Ppp3ca – Protein phosphatase 3 catalytic subunit alpha in Rattus norvegicus

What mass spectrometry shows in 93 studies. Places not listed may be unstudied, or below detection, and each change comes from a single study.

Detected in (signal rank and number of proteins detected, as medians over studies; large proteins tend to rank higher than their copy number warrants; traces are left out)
* nucleus accumbens [#96 of 5900 (2 studies, 67 to 120)]
* cerebellum molecular layer [#94 of 5100 (1 study)]
* hippocampus [#84 of 4000 (11 studies, middle half 58 to 120)]
* neocortex [#89 of 3300 (1 study)]
* medial amygdala [#120 of 4500 (1 study)]
* frontal cortex [#140 of 5800 (2 studies, 90 to 190)]
* visual cortex [#92 of 1900 (1 study)]
* brain [#120 of 3200 (9 studies, middle half 91 to 160)]
* cerebral cortex [#150 of 3900 (1 study)]
* medial prefrontal cortex [#200 of 4500 (1 study)]
* cerebellar white matter [#220 of 4900 (1 study)]
* lateral septum [#290 of 3800 (1 study)]
* spinal dorsal horn [#200 of 1700 (1 study)]
* spinal cord [#450 of 6200 (3 studies, 360 to 460)]
* skeletal muscle [#480 of 2600 (2 studies, 470 to 490)]
* muscle [#390 of 1400 (1 study)]
* lung [#750 of 5100 (3 studies, 530 to 760)]
* oligodendrocyte precursor cells [#740 of 3400 (1 study)]
* trigeminal ganglion [#900 of 4800 (1 study)]
* cultured neuronal cells [#1000 of 6300 (1 study)]
* INS-1 cells [#950 of 5000 (1 study)]
* cortical neurons [#780 of 3300 (2 studies, 730 to 830)]
* glomerulus [#1100 of 6200 (1 study)]
* PC12 cells [#830 of 2900 (2 studies, 650 to 1000)]
* NR8383 cells [#990 of 3700 (2 studies, 690 to 1300)]
* INS-1E cells [#1400 of 6300 (2 studies, 1300 to 1400)]
* left atrium [#1300 of 5600 (1 study)]
* tibialis anterior muscle [#440 of 640 (1 study)]
* cerebrospinal fluid [#560 of 990 (1 study)]
* INS-1 832/13 cells [#1000 of 3200 (1 study)]
* right atrium [#1400 of 5700 (1 study)]
* cochlea [#840 of 2000 (1 study)]
* NR8383 macrophages [#680 of 1300 (1 study)]
* heart left ventricle [#1200 of 3300 (4 studies, 1100 to 1500)]
* heart ventricle [#930 of 2100 (1 study)]
* right ventricle [#1500 of 5300 (1 study)]
* spleen [#1100 of 2600 (1 study)]
* left ventricle [#1600 of 5400 (1 study)]
* heart [#1400 of 4200 (7 studies, 980 to 1900)]
* kidney [#1600 of 5100 (5 studies, 1300 to 2300)]
* Sertoli cells [#1500 of 4400 (1 study)]
* cardiomyocytes [#1500 of 4000 (3 studies, 1400 to 1700)]
* submandibular gland [#1600 of 4700 (1 study)]
* R28 cells [#1600 of 4200 (1 study)]
* RCS cells [#1400 of 3400 (1 study)]
* kidney tubules [#1900 of 5900 (1 study)]
* primitive heart tube [#2300 of 7100 (1 study)]
* bone marrow mesenchymal stromal cells [#2300 of 7300 (1 study)]
* cardiomyocyte-neuron co-culture [#1400 of 2500 (1 study)]
* cardiac fibroblasts [#1500 of 2800 (1 study)]
* testis [#1600 of 2900 (3 studies, 1200 to 1800)]
* prostate [#1900 of 3900 (1 study)]
* liver [#1600 of 2700 (6 studies, 1300 to 2000)]
* neurointermediate lobe of pituitary [#2800 of 7400 (2 studies, 2500 to 3000)]
* heart primordium [#3100 of 7200 (1 study)]
* atrial cardiomyocytes [#2400 of 4400 (1 study)]
* astrocytes [#2300 of 3700 (1 study)]
* spermatocytes [#2700 of 4300 (1 study)]

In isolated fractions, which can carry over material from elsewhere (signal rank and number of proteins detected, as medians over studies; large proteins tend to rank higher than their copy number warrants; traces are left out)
* striatum, membranes [#64 of 2400 (1 study)]
* hippocampus, synaptoneurosomes [#100 of 3800 (1 study)]
* hippocampus, synaptosomes [#100 of 2100 (1 study)]
* prefrontal cortex, non-synaptic mitochondria [#81 of 960 (1 study)]
* prefrontal cortex, synaptosol [#83 of 850 (1 study)]
* frontal cortex, synaptosomes [#250 of 6700 (1 study)]
* prefrontal cortex, cytosol [#130 of 1200 (2 studies, 81 to 180)]
* cultured neurons, membranes [#190 of 2300 (1 study)]
* prefrontal cortex, synaptosomes [#170 of 1800 (1 study)]
* INS-1E cells, cytoplasm [#740 of 6800 (1 study)]
* INS-1E cells, nucleus [#2400 of 9300 (1 study)]

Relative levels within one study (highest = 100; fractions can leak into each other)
* brain 100, skeletal muscle 13, lung 7, spleen 3, down to kidney 2
* skeletal muscle 100, lung 56, kidney 23, testis 19
* fractions of INS-1E cells: cytoplasm 100, whole 32, nucleus 15, membranes 7

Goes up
* membrane-enriched fraction of rat L6 myoblast cell line differentiated into myotubes; 3 days of differentiation vs undifferentiated myoblasts: 1.4× (n=3)
* membrane-enriched fraction of rat L6 myoblast cell line differentiated into myotubes; 7-day myotubes vs undifferentiated myoblasts: 1.4× (n=3)

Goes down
* hippocampus of 8.5-month-old male rats; NHE6 knockout vs wild type: 1.4× (n=7)

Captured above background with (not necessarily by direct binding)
* pull-downs from primary rat cortical neuron cultures; Lys63-ubiquitin pull-down vs control pull-down: 6.3× (n=3)

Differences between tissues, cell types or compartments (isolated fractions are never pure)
* Rattus norvegicus brain; synaptic vesicle fraction vs synaptosome fraction: 5.6× lower (n=3)
* Rattus norvegicus; brain vs liver: quantified only in brain (n=3)
* femoral bone tissue of rats; defect callus with scaffold vs contralateral bone, diabetic rats, 21 days: 1.4× lower (n=4)
* Rattus norvegicus INS-1E cells; cytoplasm vs total lysate: 2.3× higher (n=3)
* Rattus norvegicus INS-1E cells; membrane fraction vs total lysate: 5.5× lower (n=3)
* Rattus norvegicus INS-1E cells; nucleus vs total lysate: 2.1× lower (n=3)
* Rattus norvegicus; kidney vs lung: 3.9× lower (n=8, technical repeats)
* Rattus norvegicus; tubules vs glomeruli, after ex vivo perifusion: 2.5× lower (n=3)
* Rattus norvegicus; liver vs brain: 47× lower (n=8, technical repeats)
* Rattus norvegicus; lung vs kidney: 2.3× higher (n=4)
* Rattus norvegicus; skeletal muscle vs liver, both fresh frozen: 5× higher (n=4)
* Rattus norvegicus; skeletal muscle vs heart: 4.8× higher (n=8, technical repeats)
* Rattus norvegicus; leg muscle vs kidney: 4.8× higher (n=4)

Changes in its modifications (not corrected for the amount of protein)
* S492 phosphorylation (P63329): differentiated rat L6 myotubes; DNP vs untreated: quantified only in DNP (n=4)
* S492 phosphorylation (P63329): differentiated rat L6 myotubes; aripiprazole vs untreated: quantified only in aripiprazole (n=4)